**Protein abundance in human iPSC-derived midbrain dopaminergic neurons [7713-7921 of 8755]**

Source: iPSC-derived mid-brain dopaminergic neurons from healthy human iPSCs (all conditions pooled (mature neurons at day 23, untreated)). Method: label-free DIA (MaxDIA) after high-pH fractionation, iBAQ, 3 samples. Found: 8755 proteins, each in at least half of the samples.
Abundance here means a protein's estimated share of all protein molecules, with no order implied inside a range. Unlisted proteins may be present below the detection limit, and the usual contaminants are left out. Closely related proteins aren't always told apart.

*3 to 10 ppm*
gene	accession	description
ABCA13	Q86UQ4	ATP-binding cassette sub-family A member 13
ADAM23	O75077	Disintegrin and metalloproteinase domain-containing protein 23
ADAMTSL1	Q8N6G6	ADAMTS-like protein 1
ADAT3	Q96EY9	Probable inactive tRNA-specific adenosine deaminase-like protein 3
AEBP1	Q8IUX7	Adipocyte enhancer-binding protein 1
AHI1	Q8N157	Jouberin
ALAS1	P13196	5-aminolevulinate synthase, non-specific, mitochondrial
ANGPTL1	O95841	Angiopoietin-related protein 1
ANKRD27	Q96NW4	Ankyrin repeat domain-containing protein 27
APBB3	O95704	Amyloid-beta A4 precursor protein-binding family B member 3
ARHGEF10	O15013	Rho guanine nucleotide exchange factor 10
ARRDC4	Q8NCT1	Arrestin domain-containing protein 4
ATP12A	P54707	Potassium-transporting ATPase alpha chain 2
ATP9B	O43861	Probable phospholipid-transporting ATPase IIB
BAZ1A	Q9NRL2	Bromodomain adjacent to zinc finger domain protein 1A
BCLAF3	A2AJT9	BCLAF1 and THRAP3 family member 3
BIVM	Q86UB2	Basic immunoglobulin-like variable motif-containing protein
BTBD9	Q96Q07	BTB/POZ domain-containing protein 9
C1GALT1	Q9NS00	Glycoprotein-N-acetylgalactosamine 3-beta-galactosyltransferase 1
C22orf39	Q6P5X5	Synaptic plasticity regulator PANTS
CARD19	Q96LW7	Caspase recruitment domain-containing protein 19
CCDC88B	A6NC98	Coiled-coil domain-containing protein 88B
CDH10	Q9Y6N8	Cadherin-10
CDK2	P24941	Cyclin-dependent kinase 2
CEP76	Q8TAP6	Centrosomal protein of 76 kDa
CFAP410	O43822	Cilia- and flagella-associated protein 410
CHCHD5	Q9BSY4	Coiled-coil-helix-coiled-coil-helix domain-containing protein 5
CHM	P24386	Rab proteins geranylgeranyltransferase component A 1
CHRNB2	P17787	Neuronal acetylcholine receptor subunit beta-2
CKAP2	Q8WWK9	Cytoskeleton-associated protein 2
COX15	Q7KZN9	Heme A synthase COX15
CPT1A	P50416	Carnitine O-palmitoyltransferase 1, liver isoform
CRAMP1	Q96RY5	Protein cramped-like
CSMD3	Q7Z407	CUB and sushi domain-containing protein 3
CTSV	O60911	Cathepsin L2
CWF19L2	Q2TBE0	CWF19-like protein 2
DCUN1D2	Q6PH85	DCN1-like protein 2
DDX52	Q9Y2R4	Probable ATP-dependent RNA helicase DDX52
DET1	Q7L5Y6	DET1 homolog
DNMT3B	Q9UBC3	DNA (cytosine-5)-methyltransferase 3B
DPY19L2P1	Q6NXN4	Putative C-mannosyltransferase DPY19L2P1
DUSP18	Q8NEJ0	Dual specificity protein phosphatase 18
EIF4EBP2	Q13542	Eukaryotic translation initiation factor 4E-binding protein 2
EML6	Q6ZMW3	Echinoderm microtubule-associated protein-like 6
EN1	Q05925	Homeobox protein engrailed-1
ENOX1	Q8TC92	Ecto-NOX disulfide-thiol exchanger 1
EPG5	Q9HCE0	Ectopic P granules protein 5 homolog
FAM110A	Q9BQ89	Protein FAM110A
FAM135A	Q9P2D6	Protein FAM135A
FAM76B	Q5HYJ3	Protein FAM76B
FAS	P25445	Tumor necrosis factor receptor superfamily member 6
FAT4	Q6V0I7	Protocadherin Fat 4
FIGN	Q5HY92	Fidgetin
FN1	P02751	Fibronectin
FOXP2	O15409	Forkhead box protein P2
FRS2	Q8WU20	Fibroblast growth factor receptor substrate 2
FUNDC1	Q8IVP5	FUN14 domain-containing protein 1
GAL3ST3	Q96A11	Galactose-3-O-sulfotransferase 3
GANC	Q8TET4	Neutral alpha-glucosidase C
GLUD2	P49448	Glutamate dehydrogenase 2, mitochondrial
GMEB2	Q9UKD1	Glucocorticoid modulatory element-binding protein 2
GPRASP1	Q5JY77	G-protein coupled receptor-associated sorting protein 1
GREB1L	Q9C091	GREB1-like protein
GRIA3	P42263	Glutamate receptor 3
GRK3	P35626	G protein-coupled receptor kinase 3
H1-3	P16402	Histone H1.3
HDDC3	Q8N4P3	Guanosine-3',5'-bis(diphosphate) 3'-pyrophosphohydrolase MESH1
HEATR5A	Q86XA9	HEAT repeat-containing protein 5A
HELLS	Q9NRZ9	Lymphoid-specific helicase
HIF1AN	Q9NWT6	Hypoxia-inducible factor 1-alpha inhibitor
HRC	P23327	Sarcoplasmic reticulum histidine-rich calcium-binding protein
HS6ST2	Q96MM7	Heparan-sulfate 6-O-sulfotransferase 2
IFFO1	Q0D2I5	Non-homologous end joining factor IFFO1
IFT80	Q9P2H3	Intraflagellar transport protein 80 homolog
JARID2	Q92833	Protein Jumonji
JRK	O75564	Jerky protein homolog
KCNIP1	Q9NZI2	A-type potassium channel modulatory protein KCNIP1
KIF11	P52732	Kinesin-like protein KIF11
KIF13A	Q9H1H9	Kinesin-like protein KIF13A
KIF3C	O14782	Kinesin-like protein KIF3C
KIF7	Q2M1P5	Kinesin-like protein KIF7
KLHL15	Q96M94	Kelch-like protein 15
KLHL5	Q96PQ7	Kelch-like protein 5
KMT2B	Q9UMN6	Histone-lysine N-methyltransferase 2B
KMT2D	O14686	Histone-lysine N-methyltransferase 2D
LENG9	Q96B70	Leukocyte receptor cluster member 9
LIMD1	Q9UGP4	LIM domain-containing protein 1
LRCH4	O75427	Leucine-rich repeat and calponin homology domain-containing protein 4
LRRC4C	Q9HCJ2	Leucine-rich repeat-containing protein 4C
LRRC7	Q96NW7	Leucine-rich repeat-containing protein 7
MATN1	P21941	Matrilin-1
MBD2	Q9UBB5	Methyl-CpG-binding domain protein 2
MCL1	Q07820	Induced myeloid leukemia cell differentiation protein Mcl-1
MCOLN1	Q9GZU1	Mucolipin-1
MDGA1	Q8NFP4	MAM domain-containing glycosylphosphatidylinositol anchor protein 1
MED13L	Q71F56	Mediator of RNA polymerase II transcription subunit 13-like
MED19	A0JLT2	Mediator of RNA polymerase II transcription subunit 19
MED21	Q13503	Mediator of RNA polymerase II transcription subunit 21
MEGF8	Q7Z7M0	Multiple epidermal growth factor-like domains protein 8
MKRN1	Q9UHC7	E3 ubiquitin-protein ligase makorin-1
MMADHC	Q9H3L0	Cobalamin trafficking protein CblD
MRNIP	Q6NTE8	MRN complex-interacting protein
MSANTD7	A0A1W2PQ72	Myb/SANT-like DNA-binding domain-containing protein 7
MYH14	Q7Z406	Myosin-14
MYSM1	Q5VVJ2	Deubiquitinase MYSM1
NAA16	Q6N069	N-alpha-acetyltransferase 16, NatA auxiliary subunit
NCOA1	Q15788	Nuclear receptor coactivator 1
NCOA4	Q13772	Nuclear receptor coactivator 4
NDUFAF6	Q330K2	NADH dehydrogenase (ubiquinone) complex I, assembly factor 6
NEIL2	Q969S2	Endonuclease 8-like 2
NELL1	Q92832	Protein kinase C-binding protein NELL1
NFAT5	O94916	Nuclear factor of activated T-cells 5
NHSL2	Q5HYW2	NHS-like protein 2
NIN	Q8N4C6	Ninein
NIP7	Q9Y221	60S ribosome subunit biogenesis protein NIP7 homolog
NKTR	P30414	NK-tumor recognition protein
NOP14	P78316	Nucleolar protein 14
NRG1	Q02297	Pro-neuregulin-1, membrane-bound isoform
NSD1	Q96L73	Histone-lysine N-methyltransferase, H3 lysine-36 specific
NTAN1	Q96AB6	Protein N-terminal asparagine amidohydrolase
NTRK2	Q16620	BDNF/NT-3 growth factors receptor
OGFRL1	Q5TC84	Opioid growth factor receptor-like protein 1
PAWR	Q96IZ0	PRKC apoptosis WT1 regulator protein
PCDHGB6	Q9Y5F9	Protocadherin gamma-B6
PCDHGB7	Q9Y5F8	Protocadherin gamma-B7
PCNX3	Q9H6A9	Pecanex-like protein 3
PCSK5	Q92824	Proprotein convertase subtilisin/kexin type 5
PIGN	O95427	GPI ethanolamine phosphate transferase 1
PLEKHM1	Q9Y4G2	Pleckstrin homology domain-containing family M member 1
PLPPR2	Q96GM1	Phospholipid phosphatase-related protein type 2
PNKD	Q8N490	Probable thioesterase PNKD
POLD3	Q15054	DNA polymerase delta subunit 3
POLR1G	O15446	DNA-directed RNA polymerase I subunit RPA34
POLR3D	P05423	DNA-directed RNA polymerase III subunit RPC4
PPL	O60437	Periplakin
PSME3IP1	Q9GZU8	PSME3-interacting protein
PWWP4	A0A494C071	Putative PWWP domain-containing DNA repair factor 4
PXDNL	A1KZ92	Probable oxidoreductase PXDNL
RAB11FIP5	Q9BXF6	Rab11 family-interacting protein 5
RBL2	Q08999	Retinoblastoma-like protein 2
RCBTB1	Q8NDN9	RCC1 and BTB domain-containing protein 1
RERG	Q96A58	Ras-related and estrogen-regulated growth inhibitor
RIF1	Q5UIP0	Telomere-associated protein RIF1
RNASEH2B	Q5TBB1	Ribonuclease H2 subunit B
RNF213	Q63HN8	E3 ubiquitin-protein ligase RNF213
RPP40	O75818	Ribonuclease P protein subunit p40
S100A9	P06702	Protein S100-A9
SALL2	Q9Y467	Sal-like protein 2
SCAMP2	O15127	Secretory carrier-associated membrane protein 2
SDC3	O75056	Syndecan-3
SERINC5	Q86VE9	Serine incorporator 5
SETD5	Q9C0A6	Histone-lysine N-methyltransferase SETD5
SETX	Q7Z333	Probable helicase senataxin
SFMBT1	Q9UHJ3	Scm-like with four MBT domains protein 1
SH3RF3	Q8TEJ3	E3 ubiquitin-protein ligase SH3RF3
SHC1	P29353	SHC-transforming protein 1
SHISA7	A6NL88	Protein shisa-7
SKOR2	Q2VWA4	SKI family transcriptional corepressor 2
SLC17A6	Q9P2U8	Vesicular glutamate transporter 2
SLC33A1	O00400	Acetyl-coenzyme A transporter 1
SLC4A10	Q6U841	Sodium-driven chloride bicarbonate exchanger
SMAD5	Q99717	Mothers against decapentaplegic homolog 5
SOCS2	O14508	Suppressor of cytokine signaling 2
SOX21	Q9Y651	Transcription factor SOX-21
SSBP4	Q9BWG4	Single-stranded DNA-binding protein 4
STK3	Q13188	Serine/threonine-protein kinase 3
TBC1D2B	Q9UPU7	TBC1 domain family member 2B
TBCCD1	Q9NVR7	TBCC domain-containing protein 1
TCHH	Q07283	Trichohyalin
TCTN2	Q96GX1	Tectonic-2
TIMP2	P16035	Metalloproteinase inhibitor 2
TMEM161A	Q9NX61	Transmembrane protein 161A
TNFRSF21	O75509	Tumor necrosis factor receptor superfamily member 21
TPP1	O14773	Tripeptidyl-peptidase 1
TRERF1	Q96PN7	Transcriptional-regulating factor 1
TRIM10	Q9UDY6	Tripartite motif-containing protein 10
TRIM16	O95361	Tripartite motif-containing protein 16
TTC17	Q96AE7	Tetratricopeptide repeat protein 17
TTC8	Q8TAM2	Tetratricopeptide repeat protein 8
UAP1L1	Q3KQV9	UDP-N-acetylhexosamine pyrophosphorylase-like protein 1
ULK2	Q8IYT8	Serine/threonine-protein kinase ULK2
UQCC3	Q6UW78	Ubiquinol-cytochrome-c reductase complex assembly factor 3
UTRN	P46939	Utrophin
VEZF1	Q14119	Vascular endothelial zinc finger 1
VMA12	Q8N511	Vacuolar ATPase assembly protein VMA12
VPS54	Q9P1Q0	Vacuolar protein sorting-associated protein 54
VSIG10L	Q86VR7	V-set and immunoglobulin domain-containing protein 10-like
VTI1A	Q96AJ9	Vesicle transport through interaction with t-SNAREs homolog 1A
WDR17	Q8IZU2	WD repeat-containing protein 17
WDR76	Q9H967	WD repeat-containing protein 76
WWP1	Q9H0M0	NEDD4-like E3 ubiquitin-protein ligase WWP1
XKR6	Q5GH73	XK-related protein 6
ZBTB14	O43829	Zinc finger and BTB domain-containing protein 14
ZBTB33	Q86T24	Transcriptional regulator Kaiso
ZBTB34	Q8NCN2	Zinc finger and BTB domain-containing protein 34
ZC3HAV1L	Q96H79	Zinc finger CCCH-type antiviral protein 1-like
ZFP37	Q9Y6Q3	Zinc finger protein 37 homolog
ZKSCAN5	Q9Y2L8	Zinc finger protein with KRAB and SCAN domains 5
ZNF324	O75467	Zinc finger protein 324A
ZNF354B	Q96LW1	Zinc finger protein 354B
ZNF48	Q96MX3	Zinc finger protein 48
ZNF625	Q96I27	Zinc finger protein 625
ZNF644	Q9H582	Zinc finger protein 644
ZNF672	Q499Z4	Zinc finger protein 672
ZNF704	E5RGL7	Zinc finger protein 704
ZNF71	Q9NQZ8	Endothelial zinc finger protein induced by tumor necrosis factor alpha
ZNF770	Q6IQ21	Zinc finger protein 770
ZSCAN25	Q6NSZ9	Zinc finger and SCAN domain-containing protein 25
ZSCAN30	Q86W11	Zinc finger and SCAN domain-containing protein 30